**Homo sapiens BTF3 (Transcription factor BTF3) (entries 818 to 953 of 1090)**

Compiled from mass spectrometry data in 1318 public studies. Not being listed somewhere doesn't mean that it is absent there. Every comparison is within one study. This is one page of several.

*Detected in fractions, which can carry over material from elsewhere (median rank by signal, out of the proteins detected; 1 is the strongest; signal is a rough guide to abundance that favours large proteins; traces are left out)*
myoblasts, membranes — rank 880 of 3000 (1 study)
HEK293T cells, extracellular vesicles — rank 1100 of 4200 (1 study)
HEK293 cells, soluble fraction — rank 1100 of 4300 (1 study)
engineered vascular tissue, soluble extract — rank 1500 of 8100 (1 study)
MDA-MB-231 cells, nucleus — rank 1100 of 4600 (1 study)
HBEC34-KT cells, culture medium — rank 1200 of 5000 (1 study)
neuroblastoma xenograft, plasma membrane — rank 1100 of 4300 (1 study)
Huh7 cells, cytoplasm — rank 1300 of 5700 (1 study)
HEK293F cells, microsomes — rank 1000 of 3500 (1 study)
IMR-90 cells, insoluble fraction — rank 1500 of 7300 (1 study)
U2OS cells, mitochondria-enriched membranes — rank 1100 of 3900 (1 study)
colorectal cancer cell lines, culture medium — rank 1200 of 4100 (1 study)
NB-EBC1 cells, plasma membrane — rank 1300 of 5000 (1 study)
pancreatic cancer cell lines, culture medium — rank 1200 of 4100 (1 study)
SH-SY5Y cells, plasma membrane — rank 1300 of 4600 (1 study)
engineered vascular tissue, ECM-enriched extract (guanidine) — rank 2200 of 7800 (1 study)

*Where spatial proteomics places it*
ribosome — U2OS cells, SGBS adipocytes, iNeurons

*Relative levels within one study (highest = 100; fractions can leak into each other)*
haematopoietic and lymphoid cancer cell lines 100, autonomic ganglia cancer cell lines 71, large intestine cancer cell lines 60, skin cancer cell lines 57, down to endometrium cancer cell lines 31
neural progenitor cells 100, induced pluripotent stem cells 78, cortical neurons 21
OCI-AML5 cells 100, SIG-M5 cells 85, OCI-AML2 cells 80, PLB-985 cells 77, down to ME-1 cells 28
KARPAS-45 cells 100, MOLT-14 cells 94, REH cells 89, A3 cells 88, down to 380 cells 43
SU.86.86 cells 100, TT cells 47, COR-L24 cells 42, KYSE-270 cells 41
fractions of trophectoderm stem cells: whole 100, extracellular vesicles 38
pelvis 100, vertebra 38
HLF cells 100, HLE cells 85, HuH-6 cells 78, HuH-1 cells 75, down to SNU-387 cells 43
A431 cells 100, SK-MEL-147 cells 91, BLM cells 87, NCI-H1975 cells 72, down to MCF7 cells 49
MIA PaCa-2 cells 100, HPAC cells 94, AsPC-1 cells 89, PANC-1 cells 84, down to Panc 10.05 cells 30
HLF cells 100, HLE cells 86, Huh-6 cells 78, HuH-1 cells 76, down to PH5CH-LTm cells 36
PANC-1 cells 100, PANC-1 and stellate cell co-culture 78, pancreatic stellate cells 27
PANC-1 cells 100, PANC-1 and stellate cell co-culture 84, pancreatic stellate cells 41
ES-2 cells 100, A2780 cells 79, IGROV1 cells 72, JHOC-5 cells 67, down to KURAMOCHI cells 21
bone marrow reticulocytes 100, reticulocytes 14
fractions of neural stem cells: whole 100, cytosol 81, nucleus 30
fractions of HEK293T cells: whole 100, microsomes 99, REEP5-positive ER membrane vesicles 42

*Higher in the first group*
primary B cells isolated from human peripheral blood and cultured | EBV infection (2 days) vs uninfected | 1.7x (n=3)
primary B cells isolated from human peripheral blood and cultured | EBV infection (4 days) vs uninfected | 1.7x (n=3)
primary B cells isolated from human peripheral blood and cultured | EBV infection (7 days) vs uninfected | 1.6x (n=3)
primary B cells isolated from human peripheral blood and cultured | EBV infection (14 days) vs uninfected | 1.4x (n=3)
primary B cells isolated from human peripheral blood and cultured | EBV infection (28 days) vs uninfected | 1.4x (n=3)
human bone marrow reticulocytes vs human circulating reticulocytes isolated from peripheral blood | bone marrow (immature) reticulocytes vs circulating reticulocytes | 6.8x (n=4)
surgically resected breast tissue from patients with triple-negative breast cancer | triple-negative breast tumor vs matched adjacent non-tumor tissue | 1.6x (n=9)
human Calu-3 cells | SARS-CoV-2 infection (24 h) vs mock | 1.4x (n=3)
human CD4+ T cells isolated from peripheral blood | anti-CD3/CD28 activation (12 h) vs unstimulated | 2.3x (n=3)
primary chronic lymphocytic leukemia B cells from peripheral blood of patients, cultured ex vivo | 48 h after BCR stimulation vs before stimulation | 3.4x (n=6)
primary chronic lymphocytic leukemia B cells from peripheral blood of patients, cultured ex vivo | 96 h after BCR stimulation vs before stimulation | 2.9x (n=6)
colon tissue from colorectal cancer patients | colorectal cancer tumor vs adjacent normal tissue | 1.5x (n=45)
human cultured cells | influenza A virus infection vs mock | 1.5x (n=3)
human FreeStyle 293-F (HEK293) suspension cells | AAV5 triple transfection (72 h) vs mock transfection | 1.6x (n=3)
human induced pluripotent stem cells 201B7 vs human dermal fibroblasts HDF1388 in culture | iPSC 201B7 vs parental dermal fibroblasts | 1.5x (n=3)
laser-microdissected inner epidermis (excluding stratum corneum) of human skin biopsies | lesional vs non-lesional skin of psoriasis patients | 1.5x (n=8)
laser-microdissected inner epidermis (excluding stratum corneum) of human skin biopsies | lesional psoriasis skin vs healthy control skin | 1.5x (n=8)
human K029A melanoma cells | chronic BRAF-inhibitor resistant vs parental, both DMSO-treated | 1.4x (n=3)
fresh-frozen tumour tissue from patients with liver or bile duct cancers | hepatocellular carcinoma vs intrahepatic cholangiocarcinoma on normal liver | 2x (n=6)
laser-microdissected cells from FFPE lymph node tissue of a patient with composite lymphoma | classical Hodgkin lymphoma cells vs germinal centre B cells | 2.2x (n=4, technical repeats)
laser-microdissected cells from FFPE lymph node tissue of a patient with composite lymphoma | classical Hodgkin lymphoma cells vs small lymphocytic lymphoma cells | 2.6x (n=4, technical repeats)
IL-2 expanded human MAIT cells isolated from blood and cultured | stimulation (anti-CD3/CD28, IL-12, IL-18, 18 h) vs IL-2 only | 2.2x (n=4)
formalin-fixed paraffin-embedded pancreas tissue from people | pancreatoblastoma vs normal | 1.5x (n=9)
laser-microdissected cells from formalin-fixed prostate tissue of a patient with signet ring cell carcinoma | signet ring carcinoma cells vs non-cancerous epithelial cells | 1.7x (n=3)
human induced pluripotent stem cell-derived retinal pigment epithelium monolayers | 12 h after enzymatic dissociation vs undissociated monolayer | 1.9x (n=3)
human induced pluripotent stem cell-derived retinal pigment epithelium monolayers | 48 h after enzymatic dissociation vs undissociated monolayer | 2.1x (n=3)
culture supernatant of human U937 cells | TNF plus Smac mimetic plus IDN-6556 (3 h) vs untreated | 2.6x (n=4)

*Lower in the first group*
human 1BR3-hTERT immortalized fibroblasts | 6 Gy irradiation (48 h) vs untreated, in PBRM1 knockout cells | 1.7x (n=2)
human 22Rv1 prostate cancer cells vs human RWPE-1 benign prostate epithelial cells | 22Rv1 prostate cancer cells vs benign RWPE-1 cells, both in MEM | 1.5x (n=3)
migrasomes purified from human 786-O renal carcinoma cells | ITM2B knockdown vs control | 1.7x (n=3)
brain organoids derived from human induced pluripotent stem cells | prototypic OROV BeAn infection vs mock | 2.1x (n=3)
brain organoids derived from human induced pluripotent stem cells | novel reassortant OROV infection vs mock | 1.8x (n=3)
human cerebral organoids derived from stem cells | day 25 vs day 0 of differentiation | 1.9x (n=4)
human cerebral organoids derived from stem cells | day 43 vs day 0 of differentiation | 1.5x (n=4)
human cerebral organoids derived from stem cells | day 70 vs day 0 of differentiation | 1.9x (n=4)
cortical neurons differentiated from human induced pluripotent stem cells vs neural progenitor cells differentiated from human induced pluripotent stem cells | neurons vs neural progenitor cells | 4.3x (n=6)
10-week cortical organoids differentiated from human induced pluripotent stem cells vs human induced pluripotent stem cells (UCLiOO017-A-1 line) | cortical organoids (IDMA medium) vs undifferentiated iPSCs | 12x (n=3)
cultured human cells | STM METTL3 inhibitor vs DMSO | 1.5x (n=4)
normal human dermal fibroblasts cultured in vitro | conversion into adipocyte-like cells vs non-converted fibroblasts | 2.1x (n=6)
human neural stem cells differentiated in culture for 14 days vs human neural stem cells in culture | 14 days of differentiation (PBS) vs undifferentiated | 2x (n=3)
embryoid bodies differentiated from human H9 embryonic stem cells vs human H9 embryonic stem cells | embryoid body differentiation vs undifferentiated stem cells | 1.6x (n=3)
embryoid bodies differentiated from human HS980 embryonic stem cells vs human HS980 embryonic stem cells | embryoid body differentiation vs undifferentiated stem cells | 1.5x (n=3)
esophageal biopsies from humans | Barrett's esophagus vs normal esophagus | 2.3x (n=5)
human HAP1 cells | USP18 knockout vs wild type, both treated with IFN | 2.5x (n=3)
human HAP1 cells | IFNα2a vs untreated, in USP18 knockout | 2x (n=3)
human HCC827 lung adenocarcinoma cells | gefitinib-resistant HCC827/GR vs parental HCC827 | 1.6x (n=3)
human HEK293 cells | MRPS27 knockout vs wild type | 2.4x (n=4)
human HEK293 cells | MRPS31 knockout vs wild type | 2.3x (n=4)
human HEK293 wild-type cells | hypoxia (1% O2, 1 week) vs normoxia (21% O2) | 2x (n=3)
CD34-positive hematopoietic stem cells from mobilized peripheral blood of healthy donors, expanded in vitro | 14 days on 2D polystyrene vs day 0 | 2.1x (n=4)
CD34-positive hematopoietic stem cells from mobilized peripheral blood of healthy donors, expanded in vitro | 14 days on 3D PDMS scaffolds vs day 0 | 2.5x (n=4)
human hematopoietic stem cells cultured ex vivo | day 11 vs day 7 of culture | 1.9x (n=4)
differentiated human HepaRG liver cells | 10 µM tebufenpyrad vs DMSO, 24 h | 1.5x (n=3)
differentiated human HepaRG hepatocyte-like cells | high-dose deoxynivalenol vs DMSO vehicle | 1.6x (n=4)
human induced pluripotent stem cells undergoing hepatogenic differentiation | day 12 of hepatogenic differentiation vs day 0 undifferentiated | 4.4x (n=4)
human induced pluripotent stem cells undergoing hepatogenic differentiation | day 12 of HC3X differentiation vs day 0 undifferentiated | 8.7x (n=4)
human induced pluripotent stem cells undergoing hepatogenic differentiation | day 20 of HC3X differentiation vs day 0 undifferentiated | 7.7x (n=4)
human HFFF-TERT telomerase-immortalised foreskin fibroblasts | MVA infection (18 h) vs mock-infected | 1.5x (n=2)
human HFFF-TERT telomerase-immortalised foreskin fibroblasts | MVA infection with cytosine arabinoside (18 h) vs mock-infected | 1.5x (n=2)
human HL-60 acute myeloid leukemia cells | venetoclax-azacitidine resistant subline vs parental | 2.1x (n=4)
human HL-60 cells | ATRA (10 µM, 72 h) vs no ATRA, wild type | quantified only in WT 72 h (n=2)
human HMC3 microglial cells | narciclasine (24 h) vs DMSO | 2.1x (n=3)
human HMC3 microglial cells | Torin2 (24 h) vs DMSO | 3.6x (n=3)
human HT29 colorectal cancer cells | PHD2 and GSTP1 double knockout vs control | 1.7x (n=3)
human HT-29 colorectal adenocarcinoma cells | 50 µM mitragynine (24 h) vs DMSO vehicle | 1.7x (n=5)
human hTERT RPE-1 retinal pigment epithelial cells | ionizing radiation-induced senescence vs proliferating cells | 2.2x (n=4)
human imBMEP-A immortalized bone marrow erythroid progenitor cells | day 7 vs day 0 of differentiation | 1.6x (n=8)
proliferative early-passage human IMR90 lung fibroblasts | serum starvation (0.01% FBS, 1 day) vs complete medium | 1.6x (n=3)
induced hepatocytes differentiated from human iPSCs in culture vs human induced pluripotent stem cells | induced hepatocytes vs iPSCs, both control | 2.1x (n=5)
human hiPSC-derived Ngn2-induced neurons vs human hiPSCs | Ngn2-induced neurons (18 days) vs hiPSCs | 4.5x (n=2)
human iPSC-derived NGN2-induced glutamatergic neurons | differentiation time point 10 vs time point 1 | 3.8x (n=2)
H9 human embryonic stem cells differentiating into induced neurons by NGN2 induction | day 1 vs day 0 of neuronal differentiation | 1.3x (n=2)
H9 human embryonic stem cells differentiating into induced neurons by NGN2 induction | day 2 vs day 0 of neuronal differentiation | 1.7x (n=2)
H9 human embryonic stem cells differentiating into induced neurons by NGN2 induction | day 4 vs day 0 of neuronal differentiation | 2.4x (n=2)
H9 human embryonic stem cells differentiating into induced neurons by NGN2 induction | day 6 vs day 0 of neuronal differentiation | 2.6x (n=2); this study has 4 more such comparisons
human iPSC-derived NGN2-induced glial-free excitatory neurons (igNeurons) differentiated from iPSCs | 9 days of differentiation vs undifferentiated iPSCs | 4.7x (n=3)
human iPSC-derived NGN2-induced glial-free excitatory neurons (igNeurons) differentiated from iPSCs | day 40 neurons vs undifferentiated iPSCs | 7.6x (n=3)
human iPSC-derived cells carrying doxycycline-inducible NGN2, cultured feeder-free | day 7 of neuronal induction vs undifferentiated iPSCs | 4.8x (n=3)
human iPSC-derived cells carrying doxycycline-inducible NGN2, cultured feeder-free | day 14 of neuronal induction vs undifferentiated iPSCs | 7.5x (n=3)
human iPSC-derived cardiomyocytes | day 60 vs day 5 of maturation, wild type | 3.2x (n=3)
human iPSC-derived cardiomyocytes | day 60 vs day 5 of maturation, cTnC D65A mutant | 1.6x (n=3)
human induced pluripotent stem cells differentiated into keratinocytes in culture | day 17 of differentiation vs day 0 | 2.4x (n=5)
human KOLF2.1J iPSCs differentiated into neurons in culture | day 3 of neuronal differentiation vs undifferentiated iPSCs | 1.6x (n=5)
human KOLF2.1J iPSCs differentiated into neurons in culture | day 7 of neuronal differentiation vs undifferentiated iPSCs | 1.9x (n=5)
human KOLF2.1J iPSCs differentiated into neurons in culture | day 10 of neuronal differentiation vs undifferentiated iPSCs | 1.7x (n=5)
human KOLF2.1J iPSCs differentiated into neurons in culture | day 14 of neuronal differentiation vs undifferentiated iPSCs | 2.2x (n=5); this study has 2 more such comparisons
human NGN3-inducible iPSC-derived neurons (NGN3m line) differentiated in culture | day 3 vs day 0 of doxycycline-induced NGN3 differentiation | 2.4x (n=3)
human NGN3-inducible iPSC-derived neurons (NGN3m line) differentiated in culture | day 5 vs day 0 of doxycycline-induced NGN3 differentiation | 5.1x (n=3)
human NGN3-inducible iPSC-derived neurons (NGN3m line) differentiated in culture | day 5 vs day 3 of doxycycline-induced NGN3 differentiation | 2x (n=3)
human iPSC-derived (KOLF2.1J) neurons differentiated for 21 days | HSV-1 (MOI 0.1, 5 days) vs mock infection | 2.3x (n=3)
human iPSC-derived (KOLF2.1J) neurons differentiated for 21 days | HSV-1 (MOI 1, 5 days) vs mock infection | 3.3x (n=3)
human Ff-I01 iPSCs differentiated into hepatocyte-like cells in 2D culture | day 7 of differentiation vs day 0 iPSCs | 2.5x (n=3)
human Ff-I01 iPSCs differentiated into hepatocyte-like cells in 2D culture | day 9 of differentiation vs day 0 iPSCs | 2.1x (n=3)
human Ff-I01 iPSCs differentiated into hepatocyte-like cells in 2D culture | day 11 of differentiation vs day 0 iPSCs | 2.6x (n=3)
human Ff-I01 iPSCs differentiated into hepatocyte-like cells in 2D culture | day 13 of differentiation vs day 0 iPSCs | 4.4x (n=3); this study has 2 more such comparisons
human jejunal enteroids derived from adult stem cells | apical-out suspension culture vs Matrigel culture, both in differentiation medium for 6 days | 2.6x (n=4)
human K562 chronic myeloid leukemia cells and their imatinib-resistant derivative ImR | imatinib vs untreated in K562 | 1.5x (n=4)
immortalized human KM155C25 skeletal muscle satellite cells | differentiation day 1 (24 h) vs proliferating myoblasts (day -1) | 1.5x (n=3)
immortalized human KM155C25 skeletal muscle satellite cells | differentiation day 2 (48 h) vs proliferating myoblasts (day -1) | 1.3x (n=3)
immortalized human KM155C25 skeletal muscle satellite cells | differentiation day 3 (72 h) vs proliferating myoblasts (day -1) | 1.4x (n=3)
immortalized human KM155C25 skeletal muscle satellite cells | differentiation day 4 (96 h) vs proliferating myoblasts (day -1) | 1.5x (n=3)
RIPA-soluble protein fraction of human liver tissue | severe alcohol-related hepatitis vs healthy liver | 1.6x (n=11)